## Mus musculus Wdr3 WD repeat-containing protein 3 [Q8BHB4]

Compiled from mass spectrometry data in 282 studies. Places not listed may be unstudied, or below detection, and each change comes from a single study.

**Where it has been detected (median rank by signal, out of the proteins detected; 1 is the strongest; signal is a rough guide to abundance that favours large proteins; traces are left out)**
• ML-1 cells — no. 590 of 7000 (1 study)
• B16-F10 cells — no. 610 of 7400 (1 study)
• E0771 cells — no. 620 of 6000 (1 study)
• N9 microglia — no. 670 of 6300 (1 study)
• MH22a cells — no. 680 of 6300 (1 study)
• activated CD4+ T cells — no. 610 of 4600 (2 studies, 570 to 650)
• retinal progenitor cells — no. 690 of 4700 (1 study)
• gastruloids — no. 750 of 5000 (1 study)
• muscle satellite cells — no. 550 of 2700 (1 study)
• lymph node T cells — no. 890 of 7000 (1 study)
• LLC cells — no. 870 of 5500 (1 study)
• NSC-34 cells — no. 950 of 6300 (1 study)
• spermatocytes — no. 1000 of 7000 (1 study)
• spermatogonia — no. 930 of 5900 (2 studies, 740 to 1100)
• blood progenitor cells — no. 1100 of 8300 (1 study)
• pluripotent stem cells — no. 1000 of 7000 (1 study)
• Th2 cells — no. 1100 of 7200 (2 studies, 380 to 1800)
• B cells — no. 1000 of 6000 (3 studies, 780 to 2500)
• activated T cells — no. 620 of 2300 (1 study)
• activated B cells — no. 1200 of 7800 (2 studies, 910 to 1500)
• embryonic stem cells — no. 980 of 5000 (24 studies, middle half 730 to 1400)
• head — no. 1100 of 5800 (1 study)
• embryo — no. 1100 of 5700 (1 study)
• Th17 cells — no. 980 of 4600 (2 studies, 700 to 1300)
• activated splenocytes — no. 1000 of 5000 (1 study)
• Ba/F3 cells — no. 1000 of 4900 (3 studies, 1000 to 1700)
• hepatoma cells — no. 1400 of 8600 (1 study)
• CD8+ T cells — no. 1200 of 6500 (15 studies, middle half 880 to 1600)
• cytotoxic T cells — no. 1300 of 6600 (5 studies, 1100 to 1400)
• preCFU-E bone marrow progenitors — no. 1000 of 4400 (1 study)
• embryo head — no. 1300 of 7400 (1 study)
• kidney medullary cells — no. 1000 of 4200 (1 study)
• anterior presomitic mesoderm — no. 1400 of 7500 (1 study)
• IMG microglial cells — no. 1500 of 7700 (2 studies)
• somites — no. 1500 of 7500 (1 study)
• T-cell blasts — no. 1100 of 4100 (1 study)
• lung tumor — no. 1300 of 5500 (1 study)
• mIMCD-3 cells — no. 1300 of 5100 (2 studies, 1200 to 1400)
• posterior presomitic mesoderm — no. 1600 of 7400 (1 study)
• iKras PDAC cells — no. 1300 of 5100 (1 study)
• BV-2 cells — no. 1500 of 6100 (4 studies, 1100 to 1900)
• Pfa1 cells — no. 1200 of 4100 (1 study)
• preMegE bone marrow progenitors — no. 1300 of 4200 (1 study)
• embryonic fibroblasts — no. 1600 of 6400 (19 studies, middle half 1100 to 2400)
• colon epithelial cells — no. 1600 of 6800 (3 studies, 1300 to 3200)
• T cells — no. 1600 of 6100 (3 studies, 760 to 1600)
• fibroblasts — no. 1700 of 6400 (2 studies, 1300 to 2000)
• Pfa1 embryonic fibroblasts — no. 1100 of 2800 (1 study)
• leukemia stem cells — no. 1700 of 6100 (2 studies, 910 to 2400)
• spleen B cells — no. 1700 of 5900 (2 studies, 1400 to 1900)
• primary myoblasts — no. 1500 of 5000 (2 studies, 940 to 2100)
• colon epithelium (Mus musculus with Citrobacter rodentium) — no. 1700 of 6300 (1 study)
• Neuro-2a cells — no. 1800 of 6900 (3 studies, 1400 to 2000)
• naive CD8+ T cells — no. 1500 of 4700 (2 studies, 1200 to 1800)
• hematopoietic progenitor cells — no. 1800 of 6600 (1 study)
• spinal cord neural stem cells — no. 1600 of 5400 (1 study)
• MEF cells — no. 1600 of 5100 (1 study)
• cortical GFP-negative cells — no. 1600 of 4700 (1 study)
• lineage-negative bone marrow cells — no. 1500 of 4000 (1 study)
• immortalized macrophages — no. 1700 of 4900 (1 study)
• BMA3.1A7 cells — no. 1800 of 5500 (1 study)
• MutuDC cells — no. 2000 of 6400 (1 study)
• NIH-3T3 cells — no. 1800 of 5300 (6 studies, 890 to 2400)
• CD4+ T cells — no. 2000 of 6600 (8 studies, middle half 1900 to 2200)
• intestinal organoids — no. 1800 of 5300 (2 studies, 1600 to 2100)
• B16 cells — no. 1900 of 5600 (1 study)
• LM3 cells — no. 2000 of 5800 (1 study)
• blastocyst — no. 1700 of 4200 (3 studies, 1100 to 2200)
• naive CD4+ T cells — no. 1700 of 3800 (2 studies, 1400 to 1900)
• Y1 cells — no. 1600 of 3400 (1 study)
• CGR8 cells — no. 2100 of 6000 (1 study)
• immortalized bone marrow-derived macrophages — no. 2000 of 5100 (3 studies, 1300 to 2100)
• muscle stem cells — no. 2300 of 6900 (1 study)
• bone marrow pro/pre-B cells — no. 1800 of 4200 (1 study)
• small cell lung cancer cells — no. 2200 of 5700 (1 study)
• hepatocytes — no. 2400 of 7100 (2 studies, 1800 to 3100)
• skin fibroblasts — no. 2100 of 5400 (1 study)
• AML cells — no. 2200 of 5600 (1 study)
• J774A.1 cells — no. 2200 of 5900 (1 study)
• CLU177 cells — no. 1900 of 4100 (1 study)
• colon (Mus musculus with Citrobacter rodentium) — no. 2100 of 4700 (1 study)
• lung tumor-derived cells — no. 1400 of 2000 (1 study)
• mammary tumor cells — no. 1600 of 2700 (1 study)
• spinal cord stem cell cultures — no. 2100 of 4900 (1 study)
• osteoclasts — no. 1800 of 3400 (1 study)
• GT1-7 cells — no. 2000 of 4200 (1 study)
• bone marrow inflammatory monocytes — no. 2600 of 6700 (1 study)
• pre-B cells — no. 1700 of 3100 (1 study)
• cortical neurons (Mus musculus with West Nile virus) — no. 2200 of 4800 (1 study)
• CT26 cells — no. 1500 of 2100 (1 study)
• Hoxb8-FL cells — no. 1600 of 2600 (1 study)
• pancreatic cancer organoids — no. 2300 of 5100 (1 study)
• Hepa 1-6 cells — no. 2900 of 7800 (1 study)
• neuroblastoma tumor — no. 3000 of 8200 (2 studies, 1700 to 4300)
• spleen T cells — no. 1900 of 3300 (1 study)
• neural stem cells — no. 2100 of 4000 (3 studies, 1800 to 3900)
• cortical astrocytes — no. 2700 of 6500 (1 study)
• marginal zone B cells — no. 2300 of 4900 (1 study)
• splenic marginal zone B cells — no. 2300 of 4900 (1 study)
• AML12 cells — no. 2100 of 4100 (3 studies, 1900 to 2300)
• natural killer cells — no. 2300 of 4600 (2 studies, 2200 to 2400)
• KPK cells — no. 2100 of 3700 (1 study)
• lung adenocarcinoma cells — no. 2600 of 5500 (1 study)
• Hoxb8 progenitor cells — no. 2400 of 4800 (1 study)
• RAW264.7 cells — no. 2500 of 5300 (3 studies, 1900 to 2800)
• neocortex — no. 2500 of 5100 (1 study)
• Hoxb8-derived macrophages — no. 2600 of 5100 (2 studies, 1600 to 3500)
• pancreatic cancer cells — no. 3200 of 7100 (1 study)
• fetal liver HSPCs — no. 2200 of 3300 (1 study)
• thymus — no. 3500 of 7900 (2 studies, 2100 to 4800)
• KP-1 cells — no. 2400 of 3600 (1 study)
• glomeruli — no. 3900 of 9700 (1 study)
• gastric epithelial cells — no. 2600 of 4400 (1 study)
• mini-oocytes — no. 3100 of 6000 (1 study)
• small intestine epithelium — no. 2800 of 4900 (1 study)
• lung fibroblasts — no. 3400 of 7100 (1 study)
• morula — no. 2700 of 4300 (2 studies, 2200 to 3200)
• γδT17 cells — no. 3200 of 6100 (1 study)
• cancer-associated fibroblasts — no. 3100 of 5500 (1 study)
• microglia — no. 3500 of 7200 (4 studies, 1000 to 4400)
• bone marrow-derived macrophages — no. 3300 of 6300 (3 studies, 1200 to 4200)
• ovary — no. 3500 of 6900 (2 studies, 2900 to 4200)
• tenocytes — no. 3400 of 6200 (1 study)
• MIN6 cells — no. 3900 of 8300 (1 study)
• cardiac outflow tract — no. 3500 of 6200 (1 study)
• bone marrow monocytes — no. 2900 of 4200 (1 study)
• podocytes — no. 3800 of 7400 (1 study)
• pelvis — no. 3500 of 6100 (1 study)
• spleen — no. 4000 of 8100 (7 studies, 2400 to 4500)
• colon — no. 4400 of 9400 (2 studies, 4300 to 4500)
• round spermatids — no. 3900 of 7000 (1 study)
• liver — no. 4000 of 7300 (13 studies, middle half 3300 to 4700)
• spinal cord macrophages — no. 4300 of 8400 (1 study)
• cortical neurons — no. 3700 of 6000 (3 studies, 2400 to 4800)
• peritoneal exudate cells — no. 3300 of 4700 (1 study)
• splenic red pulp macrophages — no. 3900 of 6400 (1 study)
• testis — no. 4500 of 8400 (3 studies, 2200 to 5500)
• intestinal epithelial cells — no. 4200 of 7300 (1 study)
• pancreatic epithelial cells — no. 3600 of 5400 (1 study)
• pancreas — no. 4400 of 7900 (1 study)
• kidney glomerulus — no. 4800 of 8800 (1 study)
• femur — no. 4100 of 6200 (1 study)
• pancreatic islets — no. 4800 of 8500 (2 studies, 4600 to 5000)
• peritoneal macrophages — no. 4300 of 6800 (1 study)
• brain — no. 5000 of 8800 (2 studies, 4400 to 5500)
• forearm bone — no. 4300 of 6400 (1 study)
• astrocytes — no. 4200 of 6100 (1 study)
• forebrain — no. 4700 of 7600 (1 study)
• small intestine — no. 4600 of 6900 (1 study)
• liver sinusoidal endothelial cells — no. 4500 of 6500 (1 study)
• kidney — no. 5100 of 8200 (3 studies, 3000 to 5300)
• cultured microglia — no. 4800 of 7000 (1 study)
• lung — no. 5000 of 7500 (4 studies, 3400 to 6200)
• thoracic aorta — no. 5200 of 7900 (1 study)
• striatum — no. 6000 of 8800 (1 study)

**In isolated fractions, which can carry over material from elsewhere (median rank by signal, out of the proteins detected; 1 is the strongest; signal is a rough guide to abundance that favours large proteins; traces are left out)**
• pluripotent stem cells, chromatin — no. 280 of 5600 (1 study)
• leptotene/zygotene spermatocytes, chromatin — no. 200 of 1700 (1 study)
• embryonic stem cells, mitotic chromosomes — no. 280 of 3100 (1 study)
• embryonic stem cells, nucleus — no. 390 of 4900 (2 studies, 160 to 620)
• embryonic stem cells, chromatin — no. 380 of 3400 (6 studies, 68 to 800)
• early differentiated embryonic stem cells, chromatin — no. 480 of 4200 (1 study)
• epiblast stem cells, chromatin — no. 530 of 4000 (1 study)
• stem cells, chromatin — no. 620 of 4600 (1 study)
• embryonic stem cells, nuclear extract — no. 650 of 3800 (1 study)
• forebrain excitatory neurons, nucleus — no. 600 of 2100 (1 study)
• mesothelial cells, membranes — no. 1500 of 6000 (1 study)

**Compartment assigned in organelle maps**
• nucleus, non-chromatin — E14TG2a cells
• nucleus — RAW264.7 cells

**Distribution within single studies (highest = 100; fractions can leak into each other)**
• blastocyst 100, 8-cell embryo 53, morula 53, late 1-cell embryo 49, down to MII oocytes 11
• BV-2 cells 100, microglia 38, cultured microglia 15
• fractions of neural stem cells: nucleus 100, cytosol 20, whole 17
• fractions of 4T1 cells: small extracellular vesicles 100, blebbisomes 42, large extracellular vesicles 42, 2800 g pellet 35

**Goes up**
• 8-cell embryo vs 4-cell embryo [mouse oocytes and preimplantation embryos]: 2.9x (n=3)
• LPS + IL-4 stimulation vs naive [primary B cells from mouse lymph nodes, activated in culture]: 4.4x (n=3)
• activated vs naive [primary B cells from mouse lymph nodes]: 4x (n=3)
• LPS and IL-4 (24 h) vs naive [CD19+ B cells sorted from lymph nodes of adult C57BL/6 mice]: 2.6x (n=3)
• TLR9 ligand added vs none, in wild-type B cells stimulated with anti-IgM and anti-CD40 [splenic CD23+ B cells from mice, purified and stimulated in vitro]: 1.4x (n=4)
• TLR9 ligand added vs none, in Rock1 knockout B cells stimulated with anti-IgM and anti-CD40 [splenic CD23+ B cells from mice, purified and stimulated in vitro]: 1.3x (n=4)
• anti-CD40 (40 h) vs naive [B cells purified from lymph nodes of adult C57BL/6 mice]: 1.6x (n=3)
• anti-CD40 + IL-4 (40 h) vs naive [B cells purified from lymph nodes of adult C57BL/6 mice]: 1.8x (n=3)
• anti-IgM (40 h) vs naive [B cells purified from lymph nodes of adult C57BL/6 mice]: 2.3x (n=3)
• anti-IgM + anti-CD40 (40 h) vs naive [B cells purified from lymph nodes of adult C57BL/6 mice]: 2.8x (n=3); this study has 2 more such comparisons
• blastocyst vs full-grown oocyte [blastocysts from C57BL/6J female x PWK/PhJ male mice, cultured in vitro from 8-cell embryos vs full-grown oocytes of C57BL/6J female mice]: quantified only in Blastocyst (n=2)
• leukemia with heterozygous mutant IL7R vs control pro/pre-B cells [sorted CD45-intermediate B220-intermediate IgM-negative pro- and pre-B cell precursors from bone marrow of mice]: 1.6x (n=3)
• leukemia with homozygous mutant IL7R vs control pro/pre-B cells [sorted CD45-intermediate B220-intermediate IgM-negative pro- and pre-B cell precursors from bone marrow of mice]: 1.8x (n=3)
• CD3/CD28 activation for 24 h vs non-stimulated, empty vector [primary CD4+ T cells from mice transduced with an empty vector]: 1.6x (n=4)
• CD3/CD28 activation for 48 h vs non-stimulated, empty vector [primary CD4+ T cells from mice transduced with an empty vector]: 1.8x (n=4)
• CD3/CD28 stimulation for 48 h vs not stimulated, Foxk1 knockout [CD8+ T cells from wild-type mice]: 2x (n=4)
• wild-type C. rodentium-attached cells (6 dpi) vs uninfected [EpCAM+ colonic epithelial cells sorted from distal colon of C57BL/6 mice]: 1.7x (n=3)
• CRM12 C. rodentium-attached cells (6 dpi) vs uninfected [EpCAM+ colonic epithelial cells sorted from distal colon of C57BL/6 mice]: 1.9x (n=3)
• CYLD-deficient vs wild-type, day 4 of reprogramming [mouse embryonic fibroblasts and early iPSC colonies during reprogramming with Yamanaka factors]: 1.8x (n=3)
• day 3 vs day 0 of reprogramming, wild-type [mouse embryonic fibroblasts and early iPSC colonies during reprogramming with Yamanaka factors]: 1.6x (n=3)
• day 3 vs day 0 of reprogramming, CYLD-deficient [mouse embryonic fibroblasts and early iPSC colonies during reprogramming with Yamanaka factors]: 1.7x (n=3)
• 2iL to serum/LIF for 3 days vs 2iL [mouse E14Tg2a embryonic stem cells]: 1.5x (n=3)
• wild-type Citrobacter rodentium infection vs uninfected [intestinal epithelial cells isolated from the colon of mice]: 1.9x (n=2)
• liver-specific Lonp1 knockout vs wild type [liver of mice]: 1.8x (n=3)
• low arginine vs normal arginine medium, both with DMSO [mouse MBEC4 brain microvascular endothelial cells]: 1.6x (n=3)
• low arginine vs normal arginine medium, both with GCN2iB [mouse MBEC4 brain microvascular endothelial cells]: 1.6x (n=3)
• osmotic stress (sucrose 450 mosm/L, 24 h) vs control medium, both mock transfected [mouse embryonic fibroblast (MEF) cells]: 1.6x (n=5)
• osmotic stress (sucrose 450 mosm/L, 24 h) vs control medium, both Bpgm knockdown [mouse embryonic fibroblast (MEF) cells]: 1.7x (n=5)
• 24 h activation with anti-CD3/CD28 vs resting, young mice [naive CD4+ T cells purified from spleens of mice]: 4.6x (n=3)
• siRNA knockdown vs negative control siRNA [cultured NG2-positive pericytes from mouse skin]: 1.6x (n=3)
• round spermatids vs late diplotene spermatocytes [sorted male germ cells from mouse testis]: 5.3x (n=3)

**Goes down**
• Myc knockout vs control [splenic follicular B cells from mice, sorted and activated in culture with anti-IgM and IL-4 for 24 h]: 1.5x (n=3)
• rapamycin vs no rapamycin, both with anti-IgM + anti-CD40 + IL-4 [primary B cells from mouse lymph nodes, activated in culture]: 1.5x (n=3)
• Compound 27 Elovl1 inhibitor (7 days) vs vehicle [membrane fraction of bone marrow cells from INR leukemic mice co-cultured with bone marrow endothelial cells]: 1.7x (n=3)
• 4 weeks vs 1 week of age [brain of C57BL/6J mice]: 2.2x (n=9)
• C. rodentium-attached vs non-attached cells, wild-type infection at 6 dpi [EpCAM+ colonic epithelial cells sorted from distal colon of C57BL/6 mice]: 2x (n=3)
• 2i + LIF medium vs serum + LIF medium [chromatin purified by SPACE from 46C mouse embryonic stem cells]: 1.6x (n=2)
• 50 nM rapamycin (40 h) vs DMSO in Elp3 knockout cells [mouse EPP2 pancreatic cancer cells with doxycycline-induced Cas9]: 1.6x (n=5)
• day 4 neutrophils vs day 0 progenitors, control cells [neutrophils differentiated from mouse Hoxb8 cells for 4 days vs mouse Hoxb8 cell-derived progenitors, before differentiation]: 6.4x (n=3)
• differentiated enterocyte-like state (Wnt inhibition with IWP-2) vs crypt-like state (Wnt stimulation with CHIR99021) [mini-gut organoids grown from mouse Lgr5+ intestinal stem cells in Matrigel]: 3.8x (n=3)
• differentiated (Wnt inhibition, IWP-2) vs crypt-like (Wnt stimulation, CHIR99021) [mini-gut organoids grown in Matrigel from mouse Lgr5+ intestinal stem cells]: 3.8x (n=3)
• 4 weeks vs 1 week of age [kidney of C57BL/6J mice]: 1.6x (n=10)
• tirapazamine-resistant subline (kept in 5 µM tirapazamine) vs parental line [mouse MH22a hepatoma cells]: 1.5x (n=3)
• postnatal day 10 vs day 5 [oocytes isolated from mouse ovaries]: 1.9x (n=6)
• ERK inhibitor (24 h) vs DMSO [primary myoblasts isolated from mouse gastrocnemius muscle and expanded in culture]: 2x (n=3)
• Pkp2 conditional knockout vs control [right ventricle of mice]: 3.2x (n=5)
• early diplotene vs late pachytene spermatocytes [sorted male germ cells from mouse testis]: 2x (n=3)

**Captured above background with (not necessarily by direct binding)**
• flow-sorted mitotic chromosomes vs mitotic lysate pellet [mitotic lysate pellet of metaphase-arrested mouse E14Tg2a embryonic stem cells]: 5.4x (n=3)
• EU-labelled vs no-EU control, 0 h of NANOG degradation [EU-RNA click-chemistry pull-downs from mouse embryonic stem cells]: 7.2x (n=3)
• Biotin-pd7SK pull-down vs scrambled Biotin-scr control [streptavidin pull-downs with biotinylated RNA oligonucleotides from lysate of mouse NSC-34 cells]: 2.9x (n=3)

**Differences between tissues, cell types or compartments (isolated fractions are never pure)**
• villi vs crypts, both pair-fed [Mus musculus]: 2.6x lower (n=7)
• nucleus vs whole cell input [mouse neural stem cells]: 6x higher (n=4)
• nucleus vs cytosol [mouse neural stem cells]: 4.8x higher (n=4)
• TIS vs parental cell lysate [Mus musculus T-cell blasts]: 3.5x lower (n=3)
• exosomes vs parental cell lysate [Mus musculus T-cell blasts]: 5.3x lower (n=3)

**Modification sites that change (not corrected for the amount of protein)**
• S249 phosphorylation (Q8BHB4): quizartinib (24 h) vs untreated [mouse Ba/F3 cells expressing FLT3-ITD with the insertion in the juxtamembrane domain]: 2x lower (n=4)
• S249 phosphorylation (Q8BHB4): 450 mOsm/l medium vs 350 mOsm/l control, both at 37 °C [quiescent primary lung fibroblasts from mice, grown to confluence in culture]: 1.6x lower (n=2)
• S252 phosphorylation (Q8BHB4): JAK2 V617F vs wild-type JAK2, both untreated [mouse Ba/F3 pro-B cells expressing JAK2]: quantified only in WT untreated (n=4)
• S252 phosphorylation (Q8BHB4): 450 mOsm/l medium vs 350 mOsm/l control, both at 37 °C [quiescent primary lung fibroblasts from mice, grown to confluence in culture]: 1.8x lower (n=2)
• S252 phosphorylation (Q8BHB4): 32 °C vs 37 °C, both in 350 mOsm/l medium [quiescent primary lung fibroblasts from mice, grown to confluence in culture]: 1.4x lower (n=2)
• S333 phosphorylation (Q8BHB4): 4OHT induction of cRAF-ErT2 (2 h) vs non-induced, both with DMSO [Erk1-knockout, Erk2-null mouse embryonic stem cells expressing analogue-sensitive Erk2 Q103A and inducible cRAF-ErT2]: 1.8x higher (n=3)
• S333 phosphorylation (Q8BHB4): 1-NM-PP1 vs DMSO pretreatment, both with 4OHT induction [Erk1-knockout, Erk2-null mouse embryonic stem cells expressing analogue-sensitive Erk2 Q103A and inducible cRAF-ErT2]: 1.6x lower (n=3)